== Homo sapiens MAN2B1 (Lysosomal alpha-mannosidase) (entries 1 to 289 of 869) ==

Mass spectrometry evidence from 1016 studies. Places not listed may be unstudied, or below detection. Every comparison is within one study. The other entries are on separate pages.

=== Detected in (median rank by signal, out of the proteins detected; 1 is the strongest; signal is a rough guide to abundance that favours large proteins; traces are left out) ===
- retinal pigment epithelium: rank 180 of 7100 (1 study)
- iPSC-derived microglia: rank 160 of 4800 (4 studies, 59 to 250)
- EOL-1 cells: rank 180 of 5900 (1 study)
- iPSC-derived macrophages: rank 170 of 4500 (4 studies, 49 to 250)
- acute myeloid leukemia cells: rank 180 of 4300 (1 study)
- OCI-AML5 cells: rank 230 of 5900 (1 study)
- Kasumi-1 cells: rank 220 of 5000 (2 studies)
- ML-2 cells: rank 250 of 5800 (1 study)
- SKM-1 cells: rank 300 of 6000 (1 study)
- MUTZ-3 cells: rank 250 of 4200 (1 study)
- TEX cells: rank 330 of 6800 (1 study)
- alveolar type 2 epithelial cells: rank 210 of 2600 (1 study)
- stem cell-derived islets: rank 300 of 4700 (1 study)
- peripheral blood AML blasts: rank 320 of 5500 (1 study)
- jejunum: rank 63 of 160 (1 study)
- monocyte-derived macrophages: rank 330 of 4300 (9 studies, middle half 170 to 370)
- OCI-AML2 cells: rank 400 of 6100 (1 study)
- pelvis: rank 380 of 5400 (1 study)
- monocyte-derived dendritic cells: rank 240 of 2100 (1 study)
- tumor-associated macrophages: rank 370 of 4700 (2 studies, 340 to 400)
- peripheral blood leukemia cells: rank 410 of 5600 (3 studies, 370 to 410)
- hepatocyte-like cells: rank 320 of 3300 (1 study)
- AML blasts: rank 440 of 5800 (2 studies, 310 to 560)
- microglia: rank 500 of 7200 (1 study)
- HL-60 cells: rank 370 of 3800 (5 studies, 200 to 870)
- PLB-985 cells: rank 470 of 5900 (1 study)
- SIG-M5 cells: rank 480 of 5800 (1 study)
- mature monocyte-derived dendritic cells: rank 400 of 3800 (1 study)
- choroid plexus organoids: rank 520 of 6300 (1 study)
- mature monocyte-derived dendritic cells (Homo sapiens with human herpesvirus 1): rank 400 of 3800 (1 study)
- monocytes (Homo sapiens with Zika virus): rank 350 of 2800 (1 study)
- THP-1 macrophages (Homo sapiens with Vaccinia virus): rank 560 of 7200 (1 study)
- vertebra: rank 510 of 5700 (1 study)
- NB4 cells: rank 480 of 4900 (2 studies, 420 to 540)
- KG-1 cells: rank 540 of 6000 (1 study)
- AML cells: rank 540 of 6000 (3 studies, 280 to 2200)
- iPSC-derived retinal pigment epithelium: rank 610 of 7600 (1 study)
- mature monocyte-derived dendritic cells (Homo sapiens with human herpesvirus 2): rank 450 of 3800 (1 study)
- bone marrow leukemic blasts: rank 340 of 2200 (1 study)
- U1 cells (Homo sapiens with Human immunodeficiency virus 1): rank 600 of 6400 (1 study)
- astrocytes (Homo sapiens with Human immunodeficiency virus 1 with Severe acute respiratory syndrome coronavirus 2): rank 560 of 5600 (1 study)
- pelvis bone marrow: rank 560 of 5500 (1 study)
- adipose tissue mast cells: rank 420 of 3000 (1 study)
- bone marrow: rank 480 of 3800 (2 studies, 330 to 620)
- induced hepatocytes: rank 600 of 5900 (1 study)
- monocyte-derived mature dendritic cells: rank 490 of 3900 (1 study)
- astrocytes (Homo sapiens with Severe acute respiratory syndrome coronavirus 2): rank 590 of 5600 (1 study)
- skin mast cells: rank 440 of 2900 (1 study)
- peripheral blood leukocytes: rank 520 of 4100 (1 study)
- C-28/I2 cells: rank 520 of 3800 (1 study)
- ME-1 cells: rank 640 of 5800 (1 study)
- Mono-Mac-6 cells: rank 660 of 6000 (1 study)
- vertebral bone marrow: rank 240 of 760 (1 study)
- vertebra bone marrow: rank 630 of 5400 (1 study)
- LGG275 astrocytoma cells: rank 630 of 5300 (1 study)
- monocyte-derived mature dendritic cells (Homo sapiens with Human alphaherpesvirus 1): rank 550 of 3900 (1 study)
- monocyte-derived mature dendritic cells (Homo sapiens with Human alphaherpesvirus 2): rank 550 of 3900 (1 study)
- THP-1 cells (Homo sapiens with Mycobacterium marinum): rank 500 of 3100 (1 study)
- pancreatic duct-like organoids: rank 650 of 5200 (2 studies, 520 to 780)
- THP-1 macrophages: rank 510 of 3200 (11 studies, middle half 300 to 630)
- feces: rank 230 of 610 (1 study)
- PL-21 cells: rank 710 of 5700 (1 study)
- skin-derived mast cells: rank 600 of 4100 (1 study)
- fibroblasts (Homo sapiens with Human betaherpesvirus 5): rank 780 of 6900 (1 study)
- valve interstitial cells: rank 820 of 7600 (1 study)
- circulating osteoprogenitor cells: rank 510 of 2900 (1 study)
- lentoid bodies: rank 890 of 8700 (1 study)
- leukemic stem/progenitor cells: rank 850 of 7800 (1 study)
- MV4-11 cells: rank 800 of 6700 (5 studies, 260 to 1400)
- pericytes (Homo sapiens with Severe acute respiratory syndrome coronavirus 2): rank 800 of 6500 (1 study)
- internal thoracic artery endothelial cells: rank 550 of 3000 (1 study)
- U937 cells: rank 770 of 5800 (5 studies, 330 to 920)
- THP-1 cells: rank 670 of 4400 (18 studies, middle half 460 to 1000)
- macrophages: rank 620 of 3600 (2 studies, 320 to 920)
- blood outgrowth endothelial cells: rank 950 of 8300 (1 study)
- pericytes (Homo sapiens with Human immunodeficiency virus 1 with Severe acute respiratory syndrome coronavirus 2): rank 840 of 6500 (1 study)
- skull bone marrow: rank 700 of 4300 (1 study)
- SD-1 cells: rank 820 of 5700 (1 study)
- cardiac endothelial cells: rank 1000 of 8400 (1 study)
- PEO1 cells: rank 890 of 6300 (1 study)
- adipocytes: rank 620 of 3000 (1 study)
- MCF7 and T47D cells: rank 980 of 7400 (1 study)
- CD8+ T cell clones: rank 620 of 2800 (1 study)
- MM6 cells: rank 890 of 5900 (1 study)
- pancreatic β-like cell spheroids: rank 580 of 2400 (1 study)
- RS4;11 cells: rank 910 of 5800 (1 study)
- kidney tubular epithelial cells: rank 1200 of 9200 (1 study)
- pericytes: rank 990 of 6500 (1 study)
- ovarian clear cell carcinoma cells: rank 960 of 6100 (1 study)
- CHP-212 cells: rank 540 of 1900 (1 study)
- liver endothelial cells: rank 1100 of 8400 (1 study)
- OV231 cells: rank 1100 of 7200 (1 study)
- intestine: rank 630 of 2600 (1 study)
- OCI-AML3 cells: rank 890 of 5100 (2 studies, 420 to 1400)
- ReN-derived astrocytes: rank 600 of 2300 (1 study)
- NCI-H660 cells: rank 1200 of 9500 (1 study)
- cancer-associated fibroblasts: rank 1000 of 6700 (2 studies, 860 to 1200)
- PNT1A cells: rank 930 of 5300 (1 study)
- THP-1 cells (Homo sapiens with Semliki Forest virus): rank 900 of 4900 (1 study)
- hepatic progenitor cells: rank 750 of 3400 (1 study)
- WM239A cells: rank 1100 of 7200 (1 study)
- bone marrow plasma cells: rank 920 of 4900 (2 studies, 900 to 960)
- MOLM-13 cells: rank 920 of 4800 (4 studies, 290 to 2500)
- Hep3B2.1-7 cells: rank 1100 of 6600 (1 study)
- lung endothelial cells: rank 1200 of 8500 (1 study)
- MD55A3 cells: rank 1200 of 7700 (1 study)
- hESC-derived organoids: rank 1200 of 7200 (1 study)
- kidney endothelial cells: rank 1300 of 8500 (1 study)
- iPSC-derived neural cells: rank 1300 of 8300 (1 study)
- hepatic stellate cells: rank 1100 of 6400 (1 study)
- 1411H cells: rank 640 of 2100 (1 study)
- N/TERT-1 keratinocytes: rank 1200 of 6900 (1 study)
- midbrain organoids: rank 1100 of 6300 (1 study)
- brainstem organoids: rank 780 of 3000 (1 study)
- low-density neutrophils: rank 820 of 3200 (1 study)
- 3D bone model: rank 840 of 3300 (1 study)
- iPSC-derived astrocytes: rank 1200 of 6800 (4 studies, 660 to 1900)
- monocytes: rank 780 of 2900 (4 studies, 260 to 1500)
- cervical squamous cell carcinoma cells: rank 1200 of 6300 (1 study)
- SET-2 cells: rank 1100 of 5900 (1 study)
- iPSC-derived astrocytes (Homo sapiens with JC polyomavirus): rank 1300 of 7600 (1 study)
- placenta barrier model: rank 1200 of 7000 (1 study)
- dermal fibroblasts: rank 1100 of 5700 (9 studies, middle half 990 to 1600)
- diffuse intrinsic pontine glioma cells: rank 860 of 3300 (1 study)
- 1321N1 cells: rank 1600 of 11000 (1 study)
- HFF-1 cells (Homo sapiens with Human betaherpesvirus 5): rank 1100 of 5100 (1 study)
- fibroblasts (Homo sapiens with Murine respirovirus): rank 1300 of 7300 (1 study)
- MEL202 R625G-DEG cells: rank 1400 of 7900 (1 study)
- sputum: rank 800 of 2600 (1 study)
- synovial fibroblasts: rank 1000 of 4100 (2 studies, 700 to 1300)
- proximal tubular epithelial cells: rank 1300 of 6400 (1 study)
- BT40 cells: rank 1100 of 4600 (1 study)
- blood neutrophils: rank 940 of 3500 (10 studies, middle half 750 to 960)
- iPSC-derived endothelial cells: rank 1300 of 6700 (1 study)
- stem cell-derived cerebral organoids: rank 1200 of 5600 (1 study)
- bronchial epithelial cells: rank 1200 of 5500 (1 study)
- patient-derived tumoroids: rank 1300 of 6600 (1 study)
- neutrophils: rank 890 of 3100 (4 studies, 310 to 1100)
- bone marrow mesenchymal progenitor cells: rank 950 of 3500 (1 study)
- bone marrow mesenchymal stromal cells: rank 1100 of 4800 (2 studies, 900 to 1300)
- CHME3 cells: rank 1000 of 3800 (1 study)
- myospheres: rank 820 of 2500 (1 study)
- arterial media: rank 440 of 670 (1 study)
- MRC-5 cells (Homo sapiens with Simian adenovirus Y25 with Severe acute respiratory syndrome coronavirus 2): rank 1300 of 5900 (1 study)
- LNCaP cells: rank 1200 of 5000 (8 studies, middle half 1200 to 1600)
- CD34+ hematopoietic stem/progenitor cells: rank 1400 of 7000 (1 study)
- stratum corneum: rank 1000 of 3500 (1 study)
- BJ fibroblasts: rank 860 of 2500 (1 study)
- bronchial epithelial cells (Homo sapiens with Severe acute respiratory syndrome-related coronavirus): rank 1300 of 5400 (1 study)
- TT cells: rank 1600 of 8100 (1 study)
- renal proximal tubular epithelial cells (Homo sapiens with BK polyomavirus): rank 1500 of 7500 (1 study)
- bronchial epithelial cells (Homo sapiens with Severe acute respiratory syndrome coronavirus 2): rank 1300 of 5400 (1 study)
- CD34+ bone marrow cells: rank 1100 of 4100 (1 study)
- skull: rank 1100 of 4200 (2 studies, 560 to 1700)
- LNCaP AI cells: rank 1400 of 6700 (1 study)
- HFF-1 cells (Homo sapiens with Monkeypox virus): rank 970 of 3000 (1 study)
- skeletal muscle myotubes: rank 1000 of 3400 (2 studies, 880 to 1200)
- CD8+ CAR-T cells: rank 1400 of 6400 (1 study)
- renal proximal tubular epithelial cells: rank 1500 of 7500 (1 study)
- cholangiocytes: rank 1500 of 7500 (1 study)
- cardiac fibroblasts: rank 1000 of 3200 (2 studies, 910 to 1100)
- osteosarcoma cells: rank 1500 of 7100 (1 study)
- CHLA-266 cells: rank 940 of 2700 (1 study)
- cortical organoids: rank 1300 of 4900 (4 studies, 780 to 2500)
- differentiated neurons: rank 1000 of 3200 (1 study)
- liver sinusoidal endothelial cells: rank 1500 of 6800 (1 study)
- dental pulp stem cells: rank 1200 of 4400 (1 study)
- KBM-7 cells: rank 1600 of 7500 (1 study)
- DKFZ-BT66 cells: rank 1400 of 5700 (1 study)
- limbal epithelial stem cells: rank 1200 of 4100 (1 study)
- HFFF-TERT fibroblasts (Homo sapiens with Human betaherpesvirus 5): rank 1600 of 7000 (2 studies, 1500 to 1600)
- coronary artery endothelial cells: rank 1200 of 3900 (4 studies, 1000 to 2100)
- granulosa cells: rank 1200 of 4000 (4 studies, 960 to 1700)
- glioma stem cells: rank 1600 of 7000 (3 studies, 1300 to 2300)
- peripheral blood mononuclear cells: rank 1500 of 6100 (4 studies, 1000 to 2200)
- rectal cancer: rank 1200 of 4000 (1 study)
- HFFF2 cells: rank 1600 of 6700 (1 study)
- breast tumor: rank 1300 of 4900 (3 studies, 920 to 1600)
- brain endothelial cells: rank 1800 of 8500 (1 study)
- dermis: rank 980 of 2500 (2 studies, 160 to 1800)
- endothelial colony forming cells: rank 1800 of 8300 (1 study)
- astrocytes: rank 1400 of 4800 (2 studies, 580 to 2100)
- HSMM-C3 cells: rank 1300 of 4100 (1 study)
- DKFZ-BT40 cells: rank 1500 of 5600 (1 study)
- articular chondrocytes: rank 1700 of 7200 (1 study)
- LS180 cells: rank 2100 of 11000 (1 study)
- aortic endothelial cells: rank 1600 of 6100 (2 studies, 1300 to 1800)
- OMM2.3 cells: rank 1100 of 3300 (1 study)
- brown adipocytes: rank 1100 of 3100 (1 study)
- cerebral organoids: rank 1500 of 5400 (9 studies, middle half 1100 to 2100)
- SK-MEL-28 cells: rank 1700 of 7000 (2 studies)
- GSC456 glioblastoma stem cells: rank 1700 of 7000 (1 study)
- BT-474 cells: rank 1500 of 5800 (4 studies, 730 to 2900)
- podocytes: rank 1000 of 2400 (1 study)
- bronchoalveolar lavage fluid: rank 1200 of 3300 (2 studies, 570 to 1800)
- MRC-5 cells: rank 1200 of 3500 (3 studies, 890 to 2000)
- U251 cells: rank 1700 of 6600 (2 studies, 880 to 2500)
- CD4+ T cells: rank 1800 of 7700 (2 studies, 950 to 2700)
- HUVEC: rank 1700 of 6500 (5 studies, 1300 to 2900)
- tear fluid and conjunctival cells: rank 680 of 1100 (1 study)
- iPSC-derived cardiomyocytes: rank 1700 of 6400 (4 studies, 1300 to 4000)
- drain fluid: rank 800 of 1500 (1 study)
- KG-1a cells: rank 1600 of 6000 (1 study)
- CD4+ CAR-T cells: rank 1500 of 5100 (1 study)
- cerebrospinal fluid: rank 760 of 1300 (4 studies, 710 to 1100)
- pleura: rank 1600 of 5500 (1 study)
- aqueous humor: rank 830 of 1500 (2 studies, 720 to 930)
- BJ-5ta cells: rank 1700 of 6400 (1 study)
- 2102Ep cells: rank 1200 of 3200 (1 study)
- H226 cells: rank 1200 of 3100 (1 study)
- iPSC-derived myoblasts: rank 1600 of 5700 (1 study)
- NB1 cells: rank 2000 of 8300 (2 studies, 1100 to 2800)
- HFF-1 cells: rank 1500 of 4700 (4 studies, 1100 to 2400)
- kidney tubulointerstitium: rank 1800 of 6800 (1 study)
- Huh7 cells (Homo sapiens with MERS coronavirus): rank 1800 of 6900 (1 study)
- NCI-H292 cells: rank 980 of 2000 (1 study)
- melanoma: rank 1900 of 7300 (3 studies, 1600 to 2300)
- PC-3 cells: rank 1800 of 6400 (9 studies, middle half 1700 to 2100)
- fibroblasts: rank 1800 of 6800 (5 studies, 920 to 2800)
- OV81.2 cells: rank 1900 of 7200 (1 study)
- mesangial cells: rank 1800 of 6800 (1 study)
- myotubes: rank 1100 of 2300 (2 studies, 720 to 1400)
- MEG-01 cells: rank 1900 of 7300 (2 studies, 860 to 3000)
- giant cell tumor of bone cells: rank 1900 of 7000 (1 study)
- nasal secretions: rank 830 of 1400 (1 study)
- iPSC-derived neuronal cells: rank 2000 of 7600 (1 study)
- prostate cancer organoids: rank 1900 of 7100 (1 study)
- Ramos cells: rank 1500 of 4500 (5 studies, 1100 to 2500)
- HBLAK cells: rank 1100 of 2400 (1 study)
- cultured adipocytes: rank 1800 of 6000 (1 study)
- iPSC-derived cardiac cells: rank 1900 of 6800 (1 study)
- spleen: rank 1300 of 3200 (1 study)
- synovial membrane: rank 1900 of 7000 (1 study)
- A-498 cells: rank 2000 of 7400 (1 study)
- HPAC cells: rank 1800 of 6100 (1 study)
- JeKo-1 cells: rank 1700 of 5500 (1 study)
- urothelial tumor cells: rank 1400 of 3700 (1 study)
- UPMD2 cells: rank 1300 of 3200 (1 study)
- head and neck squamous cell carcinoma tumor: rank 2200 of 9200 (1 study)
- ARPE-19 cells: rank 1900 of 6600 (2 studies, 1500 to 2300)
- olfactory neuroepithelial cells: rank 1300 of 2900 (1 study)
- mammary xenograft tumor (Homo sapiens with Mus musculus): rank 2100 of 8100 (1 study)
- NT2-D1 cells: rank 1700 of 4800 (1 study)
- glioblastoma stem cells: rank 1300 of 2900 (2 studies, 1200 to 1400)
- primary hepatocytes: rank 1800 of 5400 (2 studies, 1300 to 2200)
- nasal epithelium ALI culture: rank 1600 of 4300 (1 study)
- nasal epithelium ALI culture (Homo sapiens with Severe acute respiratory syndrome coronavirus 2): rank 1600 of 4300 (1 study)
- mobilized peripheral blood CD34+ cells: rank 2200 of 8300 (1 study)
- 1BR3-hTERT cells: rank 2100 of 7400 (1 study)
- UT-7 cells: rank 1900 of 5900 (1 study)
- osteoblasts: rank 2000 of 7100 (1 study)
- HepAD38 cells: rank 1600 of 4400 (1 study)
- neural stem cells: rank 2200 of 8400 (2 studies, 2000 to 2500)
- teratoma: rank 1400 of 3400 (1 study)
- induced neurons: rank 2000 of 6700 (4 studies, 1600 to 2600)
- nasal mucosa: rank 1500 of 4000 (1 study)
- pancreatic tumor: rank 1800 of 5100 (4 studies, 1600 to 2200)
- T47D cells: rank 1500 of 3600 (7 studies, 800 to 2300)
- RD cells: rank 2200 of 7700 (2 studies, 1900 to 2400)
- melanoma tumor: rank 1300 of 2700 (1 study)
- SNU-423 cells: rank 2000 of 6600 (1 study)
- dermal lymphatic endothelial cells: rank 1700 of 4600 (1 study)
- menstrual blood-derived mesenchymal stem cells: rank 890 of 1300 (1 study)
- skin tumor: rank 2000 of 6500 (1 study)
- BeWo b30 cells: rank 1600 of 4000 (1 study)
- H4 cells: rank 1800 of 5100 (1 study)
- D283 Med cells: rank 2500 of 9600 (1 study)
- pancreatic cancer cell lines: rank 1500 of 3500 (1 study)
- T-ALL cells: rank 2200 of 7500 (1 study)
- urinary bladder: rank 1700 of 4600 (1 study)
- Tig120 fibroblasts: rank 1500 of 3500 (1 study)
- H9 embryonic stem cells: rank 1700 of 4600 (1 study)
- Calu-3 cells (Homo sapiens with Severe acute respiratory syndrome coronavirus 2): rank 2200 of 7400 (4 studies, 2000 to 4200)
- Huh7 cells (Homo sapiens with SARS coronavirus): rank 2100 of 6500 (1 study)
- iPSC-derived midbrain dopaminergic neurons: rank 2100 of 6800 (2 studies, 1000 to 3200)
- iPSC-derived podocytes: rank 1500 of 3400 (1 study)
- umbilical vein endothelial cells: rank 2000 of 5900 (3 studies, 2000 to 2600)
- kidney: rank 1500 of 3400 (6 studies, 890 to 3300)
- QH cells: rank 1500 of 3500 (1 study)
- pancreatic neuroendocrine neoplasm: rank 2200 of 7000 (1 study)
- Huh7 cells: rank 2300 of 7600 (7 studies, 1700 to 3400)
- C3A cells: rank 1500 of 3400 (1 study)
- glioblastoma cells: rank 2100 of 6400 (5 studies, 1500 to 2500)
- HMy2.C1R cells: rank 2300 of 7700 (1 study)
- RH36 cells: rank 1700 of 4300 (1 study)
- SNU-C5 cells (Homo sapiens with Escherichia coli): rank 2500 of 9100 (1 study)
- 92-1 cells: rank 1400 of 2900 (1 study)
- RPE1 cells: rank 1800 of 4600 (3 studies, 1700 to 2500)
- patient-derived glioblastoma cells: rank 1700 of 4100 (1 study)